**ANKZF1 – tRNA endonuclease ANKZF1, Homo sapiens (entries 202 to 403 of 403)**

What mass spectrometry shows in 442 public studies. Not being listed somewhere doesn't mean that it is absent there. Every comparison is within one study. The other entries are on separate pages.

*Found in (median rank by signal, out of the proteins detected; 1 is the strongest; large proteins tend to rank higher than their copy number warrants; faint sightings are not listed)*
BE(2)-C cells; #3900 of 7400 (1 study)
organotypic epidermis; #3700 of 6700 (1 study)
T24 cells; #4000 of 7700 (2 studies, 3200 to 4800)
HCCLM3 cells; #3500 of 5800 (1 study)
KYSE-270 cells; #4100 of 8300 (1 study)
MEL202 R625G-DEG cells; #4100 of 7900 (1 study)
BT-549 cells; #3900 of 7200 (2 studies, 3200 to 4600)
HEK293 cells; #3900 of 7200 (23 studies, middle half 2800 to 4200)
SW480 cells; #3800 of 6900 (7 studies, 1600 to 4700)
A549-ACE2 cells; #3600 of 6300 (1 study)
SK-MEL-2 cells; #3700 of 6600 (1 study)
kidney tubular epithelial cells; #4400 of 9200 (1 study)
glioblastoma cells; #4300 of 8700 (2 studies, 4000 to 4600)
MNT-1 cells; #3500 of 5800 (2 studies, 2200 to 4700)
MFM223 and MDA-MB-231 cells; #3800 of 6900 (1 study)
K029A cells; #3600 of 6300 (1 study)
DLD-1 cells; #4100 of 7800 (4 studies, 2600 to 5000)
T2 cells; #3200 of 4700 (1 study)
blood neutrophils; #3300 of 5000 (1 study)
Flp-In 293 cells; #4000 of 7700 (1 study)
A549 cells; #3900 of 7200 (15 studies, middle half 3600 to 4300)
GSC456 glioblastoma stem cells; #3900 of 7000 (1 study)
22Rv1 cells; #3800 of 6700 (3 studies, 3500 to 3900)
SK-BR-3 cells; #3500 of 5700 (2 studies, 3200 to 3900)
differentiated neural progenitor cells; #3600 of 5900 (1 study)
aortic endothelial cells; #4400 of 8600 (1 study)
A549 cells (Homo sapiens with Influenza A virus); #4400 of 8800 (2 studies, 4100 to 4800)
HT-29 cells; #4300 of 8300 (4 studies, 4100 to 4600)
MV4-11 cells; #4100 of 7400 (3 studies, 3900 to 4400)
T47D cells; #3600 of 5900 (3 studies, 3500 to 4000)
enteroids; #3800 of 6300 (1 study)
MelJuSo cells; #3900 of 6700 (1 study)
iPSC-derived cardiac cells; #4000 of 6800 (1 study)
AGS cells; #3800 of 6500 (2 studies, 3600 to 4100)
NCI-H292 cells; #3700 of 6000 (1 study)
A-498 cells; #4100 of 7400 (1 study)
intestinal organoid monolayers (Homo sapiens with microbial community); #3800 of 6300 (1 study)
keratinocytes; #3400 of 4900 (1 study)
embryoid bodies; #4100 of 7200 (1 study)
HFFF2 cells; #4000 of 6700 (1 study)
MAST109 cells; #4500 of 8700 (1 study)
cardiac endothelial cells; #4500 of 8400 (1 study)
SH-SY5Y cells; #4500 of 8400 (9 studies, middle half 4000 to 5100)
lentoid bodies; #4500 of 8700 (1 study)
iPSC-derived neural cells; #4400 of 8300 (1 study)
dermal microvascular endothelial cells; #4000 of 6700 (2 studies, 3700 to 4300)
iPSC-derived dopaminergic neurons; #4600 of 8800 (1 study)
Huh7 cells; #4300 of 7500 (8 studies, middle half 2800 to 4500)
Caco-2 cells; #4100 of 6800 (3 studies, 2400 to 4800)
Calu-3 cells; #4300 of 7400 (2 studies, 3500 to 5100)
SW1990 cells; #4200 of 7000 (1 study)
hepatic stellate cells; #4000 of 6400 (1 study)
H441 cells; #4400 of 7700 (2 studies, 3900 to 4900)
lung adenocarcinoma cells; #4200 of 7100 (2 studies, 2800 to 5700)
293T cells (Homo sapiens with Severe acute respiratory syndrome coronavirus 2); #4400 of 7600 (1 study)
A549 cells (Homo sapiens with Simian adenovirus Y25 with Severe acute respiratory syndrome coronavirus 2); #4000 of 6400 (1 study)
PEO1 cells; #4000 of 6300 (1 study)
Ishikawa cells; #4200 of 6800 (1 study)
dermal fibroblasts; #4300 of 7200 (2 studies, 3200 to 5500)
breast; #3900 of 5900 (1 study)
MDA-MB-231-LM2 cells; #3800 of 5600 (1 study)
KM12L4a cells; #3800 of 5600 (1 study)
mesenchymal stem cells; #4400 of 7500 (1 study)
SW620 cells; #4400 of 7300 (2 studies, 4200 to 4500)
293T cells; #4500 of 7600 (1 study)
QBI-293 cells; #4300 of 7000 (1 study)
induced neurons; #4500 of 7600 (3 studies, 4200 to 6000)
melanoma cells; #4500 of 7400 (1 study)
1BR3-hTERT cells; #4500 of 7400 (1 study)
VCaP cells; #4400 of 7100 (1 study)
KG-1 cells; #4100 of 6000 (1 study)
A431 cells; #4700 of 8000 (2 studies, 4500 to 4900)
HEL92.1.7 cells; #4000 of 5800 (1 study)
ovarian tumor; #4800 of 8100 (2 studies, 4400 to 5100)
2-cell embryo; #4200 of 6100 (1 study)
iPSC-derived endothelial cells; #4400 of 6700 (1 study)
BT-474 cells; #4200 of 6100 (3 studies, 3600 to 4400)
glioma stem cells; #4900 of 8500 (2 studies, 3100 to 6700)
SK-N-BE(2) cells; #4700 of 7600 (1 study)
OCI-AML2 cells; #4200 of 6100 (1 study)
A549-hACE2 cells; #4400 of 6700 (1 study)
fibroblasts (Homo sapiens with human cytomegalovirus); #4400 of 6600 (1 study)
OV231 cells; #4600 of 7200 (1 study)
LPS141 cells; #4400 of 6600 (1 study)
fibroblasts (Homo sapiens with Human betaherpesvirus 5); #4500 of 6900 (1 study)
cardiac organoids; #4500 of 6600 (1 study)
patient-derived tumoroids; #4500 of 6600 (1 study)
foreskin fibroblasts; #4700 of 7200 (1 study)
LM2 cells; #4800 of 7400 (1 study)
BLM cells; #4900 of 7700 (1 study)
Huh7 cells (Homo sapiens with Severe acute respiratory syndrome coronavirus 2); #4900 of 7600 (1 study)
TIG-3 cells; #4600 of 6700 (1 study)
gastric cancer cell lines; #4900 of 7500 (1 study)
liver metastasis; #4700 of 7000 (1 study)
A549-hACE2 cells (Homo sapiens with Severe acute respiratory syndrome coronavirus 2); #4600 of 6700 (1 study)
iPSC-derived macrophages; #5400 of 9100 (1 study)
colorectal tumor; #5700 of 10000 (1 study)
CD34+ hematopoietic stem/progenitor cells; #4800 of 7000 (1 study)
medulloblastoma; #5200 of 8200 (1 study)
WM239A cells; #4900 of 7100 (1 study)
medulloblastoma tumor; #5300 of 8300 (1 study)
articular chondrocytes; #5000 of 7200 (1 study)
neural stem cells; #5400 of 8400 (2 studies, 4700 to 6100)
SU.86.86 cells; #5300 of 7900 (1 study)
endothelial colony forming cells; #5500 of 8300 (1 study)
NCI-H1975 cells; #5400 of 7900 (1 study)
leukemic stem/progenitor cells; #5400 of 7800 (1 study)
mobilized peripheral blood CD34+ cells; #5700 of 8300 (1 study)
Merkel cell carcinoma xenograft tumor (Homo sapiens with Mus musculus); #6600 of 11000 (1 study)

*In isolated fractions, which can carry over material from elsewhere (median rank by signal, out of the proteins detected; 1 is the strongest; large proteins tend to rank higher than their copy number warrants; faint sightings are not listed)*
naive pluripotent stem cells, chromatin; #1500 of 5600 (1 study)

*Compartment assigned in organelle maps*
nucleus (UniProt gives cytoplasm); U2OS cells, CFBE41o- cells
cytosol, including cytoskeleton; HCC827 cells, U251 cells

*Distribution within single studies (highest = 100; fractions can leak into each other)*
LCC2 cells 100, HCC1569 cells 67, HCC1954 cells 66, SK-BR-3 cells 66, down to HCC1937 cells 37
induced pluripotent stem cells 100, embryoid bodies 69, foreskin fibroblasts 55
induced pluripotent stem cells 100, HT-29 cells 54, RKO cells 53
COG-LL-356h cells 100, MOLT-17 cells 92, MN-60 cells 89, MOLT-16 cells 88, down to Jurkat cells 38
COR-L24 cells 100, KYSE-270 cells 80, SU.86.86 cells 36, TT cells 21
K562 cells 100, SK-MEL-147 cells 94, A431 cells 68, Jurkat cells 60, down to LPS141 cells 34
PH5CM-LTb1 cells 100, HuH-1 cells 96, HLF cells 79, SNU-182 cells 77, down to Huh7 cells 48
K562 cells 100, MOLM-16 cells 55, NOMO-1 cells 35

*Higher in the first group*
human 22Rv1 prostate cancer cells | PeS-9 (4 µM, 48 h) vs DMSO vehicle | quantified only in PeS-9 48 h (n=3)
primary B cells isolated from human peripheral blood and cultured | EBV infection (2 days) vs uninfected | 1.5-fold (n=3)
primary B cells isolated from human peripheral blood and cultured | EBV infection (4 days) vs uninfected | 2.6-fold (n=3)
primary B cells isolated from human peripheral blood and cultured | EBV infection (7 days) vs uninfected | 2.3-fold (n=3)
primary B cells isolated from human peripheral blood and cultured | EBV infection (14 days) vs uninfected | 2.2-fold (n=3)
patient-derived GNS166 glioma stem cells cultured as adherent neural stem cell cultures | 5 µM FRB44 vs untreated | 1.9-fold (n=4)
patient-derived GNS166 glioma stem cells cultured as adherent neural stem cell cultures | 5 µM FRB56 vs untreated | 2-fold (n=4)
human HEK293T cells | MLN4924 vs DMSO in complete medium | 2.3-fold (n=4)
human HT-29 colorectal adenocarcinoma cells | 25 µM mitragynine (24 h) vs DMSO vehicle | 2.2-fold (n=5)
human HT-29 colorectal adenocarcinoma cells | 50 µM mitragynine (24 h) vs DMSO vehicle | 2-fold (n=5)
human induced pluripotent stem cells 201B7 vs human dermal fibroblasts HDF1388 in culture | iPSC 201B7 vs parental dermal fibroblasts | 4.6-fold (n=3)
liver tissue from patients with hepatocellular carcinoma | hepatocellular carcinoma tumor vs adjacent non-tumor tissue | 2.3-fold (n=124)
human LUHMES cells differentiated towards neurons in culture | day 15 of differentiation vs day 0, wild type | 2-fold (n=3)
lung tissue of non-small cell lung cancer patients | lung tumor vs normal tumor-adjacent tissue | 2-fold (n=25)
laser-microdissected cells from formalin-fixed prostate tissue of a patient with signet ring cell carcinoma | signet ring carcinoma cells vs non-cancerous epithelial cells | 1.9-fold (n=3)
human SW1222 colorectal cancer cells | hypoxia vs normoxia, both at pH 7.4 | 2.7-fold (n=3)
human SW1222 colorectal cancer cells | hypoxia vs normoxia, both at pH 6.4 | 1.7-fold (n=3)
in vitro stimulated primary human T cells | chronic vs acute stimulation at day 8 | 2.6-fold (n=3)

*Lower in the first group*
human 22Rv1 prostate cancer cells vs human RWPE-1 benign prostate epithelial cells | 22Rv1 prostate cancer cells vs benign RWPE-1 cells, both in MEM | 1.6-fold (n=3)
human ASC/TERT1 adipose-derived mesenchymal stem cells carrying a control shRNA vector | osteogenic induction for 14 days vs growth medium (day 0), control shRNA cells | 1.7-fold (n=3)
10-week cortical organoids differentiated from human induced pluripotent stem cells vs human induced pluripotent stem cells (UCLiOO017-A-1 line) | cortical organoids (IDMA medium) vs undifferentiated iPSCs | 16-fold (n=3)
embryoid bodies differentiated from human hi12 iPSCs vs human hi12 induced pluripotent stem cells | embryoid bodies vs iPSCs | 1.4-fold (n=3)
human HCT116 cells | indisulam (24 h) vs DMSO | 1.7-fold (n=6)
human HMC3 microglial cells | narciclasine (24 h) vs DMSO | 1.6-fold (n=3)
human HMC3 microglial cells | Torin2 (24 h) vs DMSO | 2-fold (n=3)
human HT-1080 cells | PSTK knockout vs wild type, both treated with BSO | quantified only in wild type + BSO (n=5)
human hiPSC-derived Ngn2-induced neurons vs human hiPSCs | Ngn2-induced neurons (18 days) vs hiPSCs | 3.5-fold (n=2)
H9 human embryonic stem cells differentiating into induced neurons by NGN2 induction | day 1 vs day 0 of neuronal differentiation | 1.6-fold (n=2)
H9 human embryonic stem cells differentiating into induced neurons by NGN2 induction | day 2 vs day 0 of neuronal differentiation | 2-fold (n=2)
H9 human embryonic stem cells differentiating into induced neurons by NGN2 induction | day 4 vs day 0 of neuronal differentiation | 2.4-fold (n=2)
H9 human embryonic stem cells differentiating into induced neurons by NGN2 induction | day 6 vs day 0 of neuronal differentiation | 2.4-fold (n=2); this study has 3 more such comparisons
human iPSC-derived cells carrying doxycycline-inducible NGN2, cultured feeder-free | day 7 of neuronal induction vs undifferentiated iPSCs | 1.9-fold (n=3)
human iPSC-derived cells carrying doxycycline-inducible NGN2, cultured feeder-free | day 14 of neuronal induction vs undifferentiated iPSCs | 2.4-fold (n=3)
human iPSC-derived endothelial cells vs human induced pluripotent stem cells | iPSC-derived endothelial cells (day 21) vs undifferentiated iPSCs | 2.4-fold (n=3)
human induced pluripotent stem cells differentiated into keratinocytes in culture | day 17 of differentiation vs day 0 | 2-fold (n=5)
human KOLF2.1J iPSCs differentiated into neurons in culture | day 3 of neuronal differentiation vs undifferentiated iPSCs | 1.8-fold (n=5)
human KOLF2.1J iPSCs differentiated into neurons in culture | day 7 of neuronal differentiation vs undifferentiated iPSCs | 2.1-fold (n=5)
human KOLF2.1J iPSCs differentiated into neurons in culture | day 10 of neuronal differentiation vs undifferentiated iPSCs | 2.6-fold (n=5)
human KOLF2.1J iPSCs differentiated into neurons in culture | day 14 of neuronal differentiation vs undifferentiated iPSCs | 3.1-fold (n=5); this study has 2 more such comparisons
human NGN3-inducible iPSC-derived neurons (NGN3m line) differentiated in culture | day 5 vs day 0 of doxycycline-induced NGN3 differentiation | 1.8-fold (n=3)
human Ff-I01 iPSCs differentiated into hepatocyte-like cells in 2D culture | day 11 of differentiation vs day 0 iPSCs | 1.6-fold (n=3)
human Ff-I01 iPSCs differentiated into hepatocyte-like cells in 2D culture | day 13 of differentiation vs day 0 iPSCs | 1.9-fold (n=3)
human Ff-I01 iPSCs differentiated into hepatocyte-like cells in 2D culture | day 17 of differentiation vs day 0 iPSCs | 1.7-fold (n=2)
human MCF7 breast cancer cells | tamoxifen-resistant (TAMR) vs parental, both serum-starved and unstimulated | 1.5-fold (n=3)
hSYN1::dTomato-positive cells FACS-sorted from telencephalic organoids grown from human H9 dual reporter stem cells | day 120 vs day 40 in hSYN1::dTomato+ neurons | 1.4-fold (n=3)
human PaTu-8902 pancreatic cancer cells | 500 nM brequinar (7 days) vs DMSO | 1.6-fold (n=3)
human PaTu-8902 pancreatic cancer cells | 5 uM brequinar (7 days) vs DMSO | 2.2-fold (n=3)
human SH-SY5Y neuroblastoma cells | retinoic acid in 10% FBS for 6 days vs undifferentiated | 4-fold (n=3)
human SUM159 breast cancer cells | MZ1-resistant vs parental | 2.2-fold (n=4)
PMA-differentiated human THP-1 macrophages vs human THP-1 cells | PMA-differentiated M0 macrophages vs undifferentiated THP-1 monocytes | 1.8-fold (n=3)

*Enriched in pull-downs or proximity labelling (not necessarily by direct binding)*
anti-HA pull-downs from human A375 melanoma cells | HA-EDEM2 pull-down vs empty vector pull-down | 8.1-fold (n=3)
pull-downs with recombinant AMP-Rlig1 from lysates of human HEK293 Rlig1-knockout cells vs pull-downs with beads alone from lysates of human HEK293 Rlig1-knockout cells | AMP-Rlig1 pull-down vs bead control, menadione-treated cells | quantified only in AMP-Rlig1 (n=3)
pull-downs with recombinant K57A-Rlig1 from lysates of human HEK293 Rlig1-knockout cells vs pull-downs with beads alone from lysates of human HEK293 Rlig1-knockout cells | K57A-Rlig1 pull-down vs bead control, menadione-treated cells | quantified only in K57A-Rlig1 (n=3)
anti-FLAG pull-downs from human HEK293T cells | Flag-YTHDC1 pull-down vs empty vector pull-down | 3.6-fold (n=3)

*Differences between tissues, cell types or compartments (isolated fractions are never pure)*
Homo sapiens CD4+ T cells | nucleus vs cytosol, resting cells | 2.3-fold lower (n=3)
Homo sapiens CD4+ T cells | membrane/organelle fraction vs cytosol, resting cells | 2.1-fold lower (n=3)
Homo sapiens | cultured fibroblasts vs cultured keratinocytes | 3.9-fold lower (n=5)
laser-microdissected epithelial cells from human fallopian tube lesions and high-grade serous carcinoma | FOXJ1-positive vs FOXJ1-negative epithelium | 1.8-fold higher (n=25)
Homo sapiens | fibroblasts vs iPSCs | 1.8-fold lower (n=3)
Homo sapiens | foreskin fibroblasts vs H9 embryonic stem cells | 1.5-fold lower (n=3)
Homo sapiens | foreskin fibroblasts vs HS980 embryonic stem cells | 1.4-fold lower (n=3)
human HEK293T cells expressing cleavable epitope-tagged REEP5 | microsomes vs cell lysate | 1.4-fold lower (n=3)
Homo sapiens | HT-29 cells vs iPSCs | 1.8-fold lower (n=3)
Homo sapiens | HUVECs vs iPSCs | 3.3-fold lower (n=3)
Homo sapiens | islets vs exocrine tissue, non-pregnant | 1.7-fold lower (n=6)
Homo sapiens | RKO cells vs iPSCs | 1.9-fold lower (n=3)
Homo sapiens trophectoderm stem cells | extruded nanovesicles vs whole cell lysate | 3.9-fold higher (n=5)

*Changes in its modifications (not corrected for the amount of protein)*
S361 phosphorylation (Q9H8Y5): human NCI-H358 lung cancer cells | MRTX1257 (24 h) vs DMSO | 1.4-fold lower (n=4)
S361 phosphorylation (Q9H8Y5): human MIA PaCa-2 pancreatic cancer cells | MRTX1257 (24 h) vs DMSO | 1.7-fold lower (n=4)
S361 phosphorylation (Q9H8Y5): human pancreatic ductal adenocarcinoma cells | copanlisib plus subasumstat (24 h) vs vehicle control (24 h) | 1.9-fold lower (n=3)
S361 phosphorylation (Q9H8Y5): differentiated human SGBS adipocytes at day 12 vs human SGBS preadipocytes | differentiated adipocytes (solvent) vs preadipocytes | 7.2-fold lower (n=4)
S361 phosphorylation (Q9H8Y5): human pluripotent stem cells differentiating into cerebral organoids | 4 days vs 0 min of differentiation | 1.5-fold lower (n=4)
S361 phosphorylation (Q9H8Y5): human SW-480 colorectal adenocarcinoma cells | LB-100 (4 µM, 12 h) vs untreated | 2.2-fold higher (n=4)
S56 phosphorylation (Q9H8Y5): human foreskin fibroblast HFF-1 cells | monkeypox virus infection (24 h) vs mock | quantified only in MPXV 24 h (n=5)
S56 phosphorylation (Q9H8Y5): human pluripotent stem cells differentiating into cerebral organoids | 4 days vs 0 min of differentiation | 2.5-fold lower (n=4)
S56 phosphorylation (Q9H8Y5): human pluripotent stem cells differentiating into cerebral organoids | 8 days vs 0 min of differentiation | 2-fold lower (n=4)
S675 phosphorylation (Q9H8Y5): human cardiac myocytes (HCM) in culture | 10% serum (10 min) vs untreated | 2-fold higher (n=4)
S675 phosphorylation (Q9H8Y5): human HepG2 cells | 10% serum (10 min) vs untreated | 1.7-fold higher (n=4)
S675 phosphorylation (Q9H8Y5): human ML-1 cells | 10% serum (10 min) vs untreated | 1.7-fold higher (n=4)
T462 phosphorylation (Q9H8Y5): human pancreatic ductal adenocarcinoma cells | copanlisib plus subasumstat (24 h) vs vehicle control (24 h) | 1.9-fold lower (n=3)
T607 phosphorylation (Q9H8Y5): human skin-derived mast cells cultured from skin | SCF (8 min) vs untreated | 1.8-fold lower (n=3)
T607 phosphorylation (Q9H8Y5): human skin-derived mast cells cultured from foreskin tissue | SCF (8 min) vs untreated | 1.8-fold lower (n=3)